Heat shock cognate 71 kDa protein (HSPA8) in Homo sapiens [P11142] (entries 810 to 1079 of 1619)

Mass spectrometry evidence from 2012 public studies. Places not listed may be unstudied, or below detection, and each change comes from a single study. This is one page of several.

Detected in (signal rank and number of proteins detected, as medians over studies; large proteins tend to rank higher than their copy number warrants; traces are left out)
* mitral valve | rank 82 of 3000 (1 study)
* urinary bladder | rank 84 of 3100 (2 studies, 36 to 130)
* neural retina | rank 43 of 810 (1 study)
* menstrual blood-derived mesenchymal stem cells | rank 54 of 1300 (1 study)
* pancreatic tumor stroma | rank 68 of 1900 (1 study)
* trigeminal ganglion | rank 75 of 2300 (1 study)
* left ventricle myocardium | rank 81 of 2700 (3 studies, 74 to 170)
* jejunal mucosa | rank 130 of 6400 (1 study)
* tear fluid and conjunctival cells | rank 53 of 1100 (1 study)
* colon submucosa/wall | rank 89 of 3000 (1 study)
* hepatocyte spheroids | rank 92 of 3200 (3 studies, 87 to 110)
* duodenum | rank 60 of 1300 (2 studies, 58 to 61)
* skeletal muscle interstitial fluid | rank 32 of 380 (1 study)
* bone marrow-derived mesenchymal stromal cells | rank 42 of 650 (1 study)
* gingival crevicular fluid | rank 49 of 880 (1 study)
* breast | rank 79 of 2300 (6 studies, 51 to 190)
* dermis | rank 80 of 2300 (3 studies, 71 to 110)
* heart | rank 82 of 2400 (6 studies, 49 to 150)
* lymph node | rank 77 of 2000 (1 study)
* HFF cells infected with parasites (Toxoplasma gondii with Homo sapiens) | rank 110 of 4000 (1 study)
* blood neutrophils | rank 100 of 3500 (10 studies, middle half 84 to 160)
* skull bone marrow | rank 120 of 4300 (1 study)
* femoral artery | rank 110 of 3600 (1 study)
* infected red blood cells (Plasmodium falciparum with Homo sapiens) | rank 78 of 1900 (1 study)
* intervertebral disc (Homo sapiens with Mycobacterium tuberculosis) | rank 67 of 1400 (1 study)
* olfactory mucosa | rank 100 of 3300 (1 study)
* seminal vesicle | rank 77 of 1800 (1 study)
* skin | rank 76 of 1800 (17 studies, middle half 55 to 120)
* decidua | rank 80 of 1900 (1 study)
* ileal surface epithelium | rank 60 of 1100 (1 study)
* infrarenal aorta | rank 90 of 2300 (1 study)
* epiretinal membrane | rank 64 of 1200 (1 study)
* skull | rank 120 of 4200 (2 studies, 50 to 200)
* tear fluid | rank 88 of 2100 (8 studies, middle half 74 to 100)
* leukocytes | rank 57 of 880 (1 study)
* meninges | rank 100 of 2800 (2 studies, 83 to 120)
* ocular surface | rank 78 of 1600 (1 study)
* nasal secretions | rank 73 of 1400 (1 study)
* jejunal enterocytes | rank 150 of 6200 (1 study)
* muscle-tendon tissue | rank 110 of 3000 (1 study)
* lung adenocarcinoma cells | rank 150 of 5600 (3 studies, 29 to 180)
* subcutaneous adipose tissue | rank 110 of 3100 (4 studies, 90 to 140)
* exocrine pancreas parenchyma | rank 100 of 2500 (1 study)
* thyroid | rank 90 of 1900 (3 studies, 87 to 140)
* sonicate fluid | rank 90 of 1900 (2 studies, 87 to 92)
* teratoma | rank 120 of 3400 (1 study)
* vestibular schwannoma | rank 50 of 530 (1 study)
* right ventricle myocardium | rank 110 of 2600 (1 study)
* 786-O cells | rank 75 of 1100 (2 studies, 18 to 130)
* aortic valve | rank 140 of 3800 (1 study)
* chorionic villi | rank 78 of 1100 (2 studies, 19 to 140)
* gingiva | rank 92 of 1400 (1 study)
* intervertebral disc | rank 91 of 1400 (1 study)
* visceral adipose tissue | rank 120 of 2300 (3 studies, 75 to 140)
* carotid atherosclerotic plaque | rank 130 of 3000 (2 studies, 69 to 200)
* hepatocytes | rank 150 of 3500 (7 studies, 54 to 240)
* buccal epithelial cells | rank 52 of 440 (1 study)
* vertebral bone | rank 47 of 360 (1 study)
* sweat | rank 78 of 920 (2 studies, 74 to 83)
* gastric tumor stroma | rank 100 of 1500 (1 study)
* kidney stone | rank 52 of 400 (1 study)
* vertebra bone marrow | rank 190 of 5400 (1 study)
* peritoneum | rank 48 of 320 (1 study)
* intracellular in epithelial cells (Pseudomonas aeruginosa with Homo sapiens) | rank 180 of 4200 (1 study)
* lung fibroblasts on scaffold | rank 56 of 390 (1 study)
* adrenal medulla | rank 140 of 2400 (1 study)
* nasopharyngeal swab (Homo sapiens with Severe acute respiratory syndrome coronavirus 2) | rank 29 of 100 (1 study)
* bronchoalveolar lavage fluid (Homo sapiens with Severe acute respiratory syndrome coronavirus 2) | rank 78 of 720 (1 study)
* sperm | rank 170 of 3300 (8 studies, middle half 90 to 240)
* cartilage | rank 75 of 620 (1 study)
* pancreatic stroma | rank 140 of 2000 (1 study)
* lymph node perfusate | rank 120 of 1500 (1 study)
* cerebral thrombus | rank 70 of 530 (1 study)
* cervix | rank 65 of 460 (1 study)
* coronary artery | rank 91 of 880 (1 study)
* inner limiting membrane | rank 80 of 670 (1 study)
* mural thrombus | rank 130 of 1700 (1 study)
* right atrial appendage | rank 200 of 3900 (1 study)
* blood | rank 100 of 950 (3 studies, 82 to 390)
* epidermis of skin equivalent | rank 200 of 3700 (1 study)
* intestine | rank 170 of 2400 (2 studies, 72 to 260)
* sural nerve | rank 100 of 920 (1 study)
* arterial media | rank 89 of 670 (1 study)
* dental pulp | rank 100 of 870 (1 study)
* articular cartilage | rank 87 of 630 (3 studies, 61 to 210)
* vagina (microbial community with Homo sapiens) | rank 80 of 520 (1 study)
* sputum | rank 110 of 960 (5 studies, 55 to 160)
* occipital artery | rank 230 of 4200 (1 study)
* outer annulus fibrosus | rank 140 of 1500 (1 study)
* appendix | rank 160 of 2000 (1 study)
* carotid artery | rank 130 of 1200 (2 studies, 120 to 130)
* saliva | rank 81 of 500 (14 studies, middle half 68 to 110)
* saliva (microbial community with Homo sapiens) | rank 120 of 1100 (1 study)
* adipose-derived mesenchymal stromal cells | rank 28 of 57 (1 study)
* bile | rank 170 of 2000 (2 studies, 130 to 210)
* KKU-100 cells | rank 43 of 130 (1 study)
* drain fluid | rank 150 of 1500 (1 study)
* cervical squamous cell carcinoma cells | rank 320 of 6300 (1 study)
* temporal artery | rank 270 of 4200 (1 study)
* dermal interstitial fluid | rank 150 of 1300 (1 study)
* peripheral nerve | rank 90 of 450 (1 study)
* amnion | rank 200 of 2100 (1 study)
* uterosacral ligament | rank 130 of 870 (1 study)
* skin epidermis | rank 71 of 240 (1 study)
* wound fluid | rank 140 of 750 (1 study)
* breast milk | rank 110 of 460 (1 study)
* mammary gland | rank 150 of 950 (1 study)
* abdominal aorta | rank 120 of 600 (1 study)
* vertebral bone marrow | rank 140 of 760 (1 study)
* inner foreskin | rank 130 of 580 (1 study)
* lens | rank 160 of 880 (2 studies)
* lens capsule | rank 140 of 680 (2 studies, 100 to 180)
* outer foreskin | rank 130 of 600 (1 study)
* hair shaft | rank 120 of 440 (3 studies, 52 to 170)
* premotor cortex | rank 340 of 3700 (1 study)
* RT-112 cells | rank 290 of 2600 (2 studies, 26 to 550)
* exhaled breath condensate (Homo sapiens with Mycobacterium tuberculosis) | rank 91 of 240 (1 study)
* semen | rank 220 of 1300 (2 studies, 150 to 280)
* lymph | rank 100 of 250 (1 study)
* dentin | rank 69 of 120 (1 study)
* umbilical artery | rank 140 of 500 (1 study)
* follicular fluid | rank 200 of 980 (1 study)
* platelet-rich fibrin | rank 93 of 180 (1 study)
* inner annulus fibrosus | rank 220 of 970 (1 study)
* intracranial artery | rank 150 of 420 (1 study)
* NP/inner annulus fibrosus | rank 230 of 990 (1 study)
* nucleus pulposus | rank 220 of 830 (1 study)
* surgical drain fluid | rank 320 of 1700 (1 study)
* seminal plasma | rank 240 of 780 (1 study)
* mammary xenograft tumor (Homo sapiens with Mus musculus) | rank 770 of 8100 (1 study)
* amniotic fluid cells | rank 380 of 1800 (3 studies, 86 to 410)
* breast lobules | rank 270 of 900 (1 study)
* vitreous humor | rank 260 of 640 (3 studies, 240 to 420)
* urine | rank 350 of 1100 (11 studies, middle half 260 to 400)
* dental plaque (microbial community with Homo sapiens) | rank 560 of 2500 (1 study)
* skin dermal-epidermal junction | rank 350 of 920 (1 study)
* synovial fluid | rank 240 of 400 (2 studies, 210 to 280)
* blood serum | rank 290 of 540 (6 studies, 130 to 420)
* aqueous humor | rank 350 of 740 (6 studies, 120 to 750)
* blood plasma | rank 300 of 510 (16 studies, middle half 210 to 380)
* cerebrospinal fluid | rank 510 of 1000 (15 studies, middle half 390 to 630)
* feces (microbial community with Homo sapiens) | rank 1100 of 3000 (1 study)
* liver microtissues | rank 810 of 1300 (1 study)
* lung microvascular endothelial cells | rank 3000 of 4600 (1 study)
* LM2 cells | rank 4900 of 7400 (1 study)

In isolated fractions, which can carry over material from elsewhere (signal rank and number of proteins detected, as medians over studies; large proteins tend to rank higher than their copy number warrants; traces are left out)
* LS1034 cells, culture medium | rank 1 of 5700 (1 study)
* HEK293T cells, microsomes | rank 3 of 6400 (1 study)
* HEK293F cells, cytoplasm | rank 3 of 5700 (1 study)
* K562 cells, NP-40-soluble fraction | rank 3 of 5400 (1 study)
* SUIT-2 cells, culture medium | rank 2 of 1900 (1 study)
* KM12L4a cells, culture medium | rank 3 of 2700 (1 study)
* HCT116 cells, culture medium | rank 3 of 2400 (2 studies)
* MEG-01 cells, secretome | rank 3 of 2300 (1 study)
* HT-29 cells, extracellular vesicles | rank 3 of 2300 (1 study)
* HIPEC cells, extracellular vesicles (Homo sapiens with Human betaherpesvirus 5) | rank 3 of 2300 (1 study)
* HIPEC cells, extracellular vesicles | rank 3 of 2200 (1 study)
* COLO 205 cells, extracellular vesicles | rank 3 of 2100 (1 study)
* K562 cells, lysosomes | rank 4 of 3700 (1 study)
* Caco-2 cells, extracellular vesicles | rank 3 of 1700 (1 study)
* breast cancer cell lines, culture medium | rank 3 of 1500 (1 study)
* H1299 cells, extracellular vesicles | rank 2 of 640 (1 study)
* IMR-90 cells, soluble fraction | rank 8 of 7100 (1 study)
* KG-1a cells, SMA-resistant membranes | rank 5 of 2700 (1 study)
* JEG-3 cells, extracellular vesicles (Homo sapiens with Zika virus) | rank 4 of 1600 (1 study)
* HEK293T cells, REEP5-positive ER membrane vesicles | rank 6 of 3700 (1 study)
* MDA-MB-468 cells, culture medium | rank 5 of 2400 (1 study)
* HEK293T cells, gel filtration complex fractions | rank 4 of 1500 (1 study)
* MIA PaCa-2 cells, membranes | rank 5 of 2300 (1 study)
* NCI-H2081 cells, culture medium | rank 4 of 1400 (1 study)
* HNSCC cell lines, culture medium | rank 6 of 3000 (1 study)
* LoVo cells, extracellular vesicles | rank 5 of 2000 (1 study)
* MOLM-14 cells, extracellular vesicles | rank 6 of 2800 (1 study)
* 786-O cells, extracellular vesicles | rank 3 of 690 (1 study)
* K562 cells, lysosomal insoluble fraction | rank 7 of 3600 (1 study)
* A431 cells, culture medium | rank 4 of 1100 (1 study)
* HaCaT cells, culture medium | rank 4 of 1100 (3 studies, 1 to 11)
* HEK293 cells, soluble fraction | rank 8 of 4300 (1 study)
* HEK293T cells, extracellular vesicles | rank 6 of 2300 (4 studies, 1 to 10)
* kidney organoids, cellular fraction | rank 8 of 4100 (1 study)
* COLO 205 cells, culture medium | rank 6 of 2200 (1 study)
* MIA PaCa-2 cells, culture medium | rank 7 of 2500 (3 studies, 3 to 51)
* Ewing sarcoma xenograft tumors, plasma membrane (Homo sapiens with Mus musculus) | rank 6 of 1800 (1 study)
* HEK293 cells, nucleus | rank 5 of 1200 (1 study)
* LAPC-4 cells, extracellular vesicles | rank 11 of 5600 (1 study)
* prostate cancer cells, culture medium | rank 10 of 3600 (2 studies, 7 to 12)
* fibroblasts, cytosol | rank 13 of 6100 (1 study)
* HEK293F cells, nucleus | rank 12 of 5100 (1 study)
* HT-29 cells, culture medium | rank 8 of 2200 (1 study)
* LoVo cells, culture medium | rank 8 of 2100 (1 study)
* BxPC-3 cells, extracellular vesicles | rank 10 of 3600 (2 studies, 6 to 15)
* OMM2.5 cells, extracellular vesicles | rank 7 of 1600 (1 study)
* MIA PaCa-2 cells, soluble fraction | rank 8 of 2000 (1 study)
* pancreatic ductal adenocarcinoma cells, secretome | rank 10 of 3100 (1 study)
* H1703 cells, culture medium | rank 6 of 1100 (1 study)
* fibroblasts, cytosol (Homo sapiens with Murine respirovirus) | rank 14 of 5900 (1 study)
* SW480 cells, culture medium | rank 11 of 3700 (2 studies, 6 to 16)
* Huh7 cells, cytoplasm | rank 14 of 5700 (1 study)
* engineered vascular tissue, soluble extract | rank 17 of 8100 (1 study)
* 1411H cells, culture medium | rank 6 of 990 (1 study)
* pancreatic cancer cell lines, culture medium | rank 10 of 2900 (2 studies, 10 to 11)
* BEAS-2B cells, cytoplasm | rank 12 of 3800 (1 study)
* H522 cells, culture medium | rank 7 of 1300 (1 study)
* BEAS-2B cells, nucleus | rank 12 of 3600 (1 study)
* BLaER1 cells, chromatin | rank 14 of 4800 (1 study)
* HPDE cells, culture medium | rank 9 of 2000 (1 study)
* H69AR cells, membranes | rank 6 of 830 (1 study)
* KE-37 cells, centrosomes | rank 12 of 3000 (1 study)
* JEG-3 cells, extracellular vesicles | rank 9 of 1600 (1 study)
* K562 cells, extracellular vesicles | rank 10 of 1700 (2 studies, 9 to 10)
* ARPE-19 cells, extracellular vesicles | rank 10 of 1700 (1 study)
* LNCaP cells, extracellular vesicles | rank 15 of 3800 (1 study)
* LN-308 cells, culture medium | rank 8 of 1100 (1 study)
* HEK293 cells, cytosol | rank 12 of 2200 (2 studies, 9 to 14)
* Man-13 embryonic stem cells, culture medium | rank 12 of 2300 (1 study)
* PC-3 cells, extracellular vesicles | rank 8 of 1000 (3 studies, 3 to 20)
* HEK293T cells, culture medium | rank 10 of 1600 (1 study)
* PLB-985 cells, extracellular vesicles (Homo sapiens with Aspergillus fumigatus) | rank 10 of 1500 (1 study)
* BxPC-3 cells, culture medium | rank 13 of 2600 (1 study)
* U937 cells, culture medium | rank 12 of 2100 (1 study)
* HCT116 cells, cytoplasm | rank 14 of 3000 (2 studies, 12 to 17)
* HUVEC, culture medium | rank 15 of 3100 (1 study)
* lung cancer cell lines, culture medium | rank 18 of 4100 (1 study)
* engineered vascular tissue, ECM-enriched extract (guanidine) | rank 25 of 7800 (1 study)
* C91/PL cells, virions (Homo sapiens with Human T-lymphotropic virus 1) | rank 13 of 2100 (1 study)
* MCF7 cells, nucleus | rank 9 of 980 (1 study)
* HEK293T cells, SEC61b-positive ER membrane vesicles | rank 12 of 1700 (1 study)
* pancreatic cancer cell lines, cell surface | rank 18 of 3600 (1 study)
* fetal cortex cerebroids, soluble ECM fraction | rank 16 of 2800 (1 study)
* induced pluripotent stem cells, culture medium | rank 12 of 1600 (1 study)
* white matter, extracellular vesicles | rank 18 of 3500 (1 study)
* naive pluripotent stem cells, chromatin | rank 23 of 5600 (1 study)
* MDA-MB-231 cells, culture medium | rank 15 of 2300 (4 studies, 8 to 25)
* frontal cortex, aggregate-depleted supernatant | rank 13 of 1500 (1 study)
* AC16 cells, extracellular vesicles | rank 15 of 2000 (1 study)
* amniotic epithelial cells, culture medium | rank 10 of 890 (1 study)
* kidney organoids, extracellular matrix | rank 20 of 3500 (1 study)
* RKO cells, culture medium | rank 16 of 2200 (1 study)
* Jurkat cells, extracellular vesicles | rank 19 of 3100 (2 studies, 10 to 28)
* colorectal cancer cell lines, culture medium | rank 22 of 4100 (1 study)
* rhabdomyosarcoma cells, membranes | rank 23 of 4500 (1 study)
* Huh7 cells, culture medium | rank 13 of 1400 (1 study)
* KBM-7 cells, chromatin | rank 20 of 3200 (1 study)
* SW1573 cells, culture medium | rank 11 of 970 (1 study)
* A3.01 cells, extracellular vesicles | rank 10 of 770 (1 study)
* BJ fibroblasts, protein aggregates | rank 14 of 1500 (1 study)
* iPSC-derived astrocytes, extracellular vesicles | rank 22 of 3600 (1 study)
* HCT116 cells, membranes | rank 20 of 3100 (2 studies, 14 to 27)
* SW480 cells, extracellular vesicles | rank 15 of 1600 (2 studies, 7 to 23)
* kidney organoids, cell surface | rank 7 of 350 (1 study)
* H3255 cells, culture medium | rank 11 of 840 (1 study)
* iPSC-derived astrocytes, extracellular vesicles (Homo sapiens with JC polyomavirus) | rank 23 of 3600 (1 study)
* fetal cortex cerebroids, cellular CHAPS-soluble fraction | rank 20 of 2700 (1 study)
* PC-3 cells, membranes | rank 26 of 4600 (1 study)
* A549 cells, cytosol (Homo sapiens with Influenza A virus) | rank 6 of 240 (1 study)
* PLB-985 cells, extracellular vesicles | rank 15 of 1500 (1 study)
* MDA-MB-231 cells, exosomes | rank 9 of 530 (1 study)
* foreskin fibroblasts, cytoplasm | rank 30 of 5900 (1 study)
* seminal plasma, extracellular vesicles | rank 19 of 2200 (1 study)
* Brodmann area 39 cortex, sarkosyl-insoluble fraction | rank 14 of 1200 (1 study)
* MIHA cells, extracellular vesicles | rank 17 of 1800 (1 study)
* SK-MEL-147 cells, extracellular vesicles | rank 9 of 500 (1 study)
* retina, lysis buffer extract | rank 27 of 4400 (1 study)
* A549 cells, early endosomes (Homo sapiens with Influenza A virus) | rank 35 of 7400 (1 study)
* H1975 cells, culture medium | rank 12 of 920 (2 studies, 9 to 16)
* MOLM-13 cells, mitochondria | rank 19 of 2100 (1 study)
* U2OS cells, mitochondrial membranes | rank 25 of 3600 (1 study)
* BxPC-3 cells, extracellular vesicles (Homo sapiens with Rattus norvegicus) | rank 13 of 960 (1 study)
* MDA-MB-231 cells, membranes | rank 28 of 4300 (1 study)
* HD-MB03 cells, nucleus | rank 20 of 2200 (1 study)
* NBL-S cells, plasma membrane | rank 30 of 4800 (1 study)